# Triacylglycerol species in young adult Caenorhabditis elegans on control RNAi

Whole C. elegans hermaphrodites were raised for two generations on bacteria carrying a control RNAi construct and collected on day 2 of adulthood, when they are young and reproducing. Their triacylglycerols, the main neutral storage fat of the worm, were extracted and measured by targeted liquid chromatography–tandem mass spectrometry, which resolves the three fatty acyl chains on each molecule.

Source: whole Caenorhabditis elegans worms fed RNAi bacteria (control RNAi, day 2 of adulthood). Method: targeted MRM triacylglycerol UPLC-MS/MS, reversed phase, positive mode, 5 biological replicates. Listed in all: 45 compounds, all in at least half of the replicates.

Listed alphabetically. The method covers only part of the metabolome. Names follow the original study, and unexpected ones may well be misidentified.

TG 16:0_16:0_16:1; TG 16:0_16:0_18:1; TG 16:0_16:0_18:2; TG 16:0_16:0_20:3; TG 16:0_16:1_16:1; TG 16:0_16:1_18:0; TG 16:0_16:1_18:1; TG 16:0_16:1_18:2; TG 16:0_16:1_20:3; TG 16:0_18:0_18:1; TG 16:0_18:0_18:2; TG 16:0_18:0_20:3; TG 16:0_18:0_20:4; TG 16:0_18:1_18:1; TG 16:0_18:1_18:2; TG 16:0_18:1_20:3; TG 16:0_18:1_20:4; TG 16:0_18:2_18:2; TG 16:0_18:2_20:3; TG 16:0_20:4_20:4; TG 16:1_16:1_18:0; TG 16:1_16:1_18:1; TG 16:1_18:0_18:2; TG 16:1_18:0_20:3; TG 16:1_18:0_20:4; TG 16:1_18:1_18:2; TG 18:0_16:1_18:1; TG 18:0_18:0_18:1.
TG 18:0_18:0_18:2; TG 18:0_18:0_20:5; TG 18:0_18:1_18:1; TG 18:0_18:1_18:2; TG 18:0_18:1_20:3; TG 18:0_18:1_20:4; TG 18:0_18:2_18:2; TG 18:0_18:2_20:3; TG 18:0_18:2_20:5; TG 18:0_20:3_20:5; TG 18:0_20:4_20:4; TG 18:0_20:4_20:5; TG 18:0_20:5_20:5; TG 18:1_18:2_20:5; TG 18:1_20:3_20:5; TG 18:1_20:4_20:5; TG 18:1_20:5_20:5.

The panel covers triacylglycerols assembled from palmitic, palmitoleic, stearic, oleic and linoleic acids together with C20 polyunsaturated chains (eicosatrienoic, arachidonic and eicosapentaenoic acids), which C. elegans can synthesise itself with its own desaturases and elongases. The species are listed without a ranking by amount.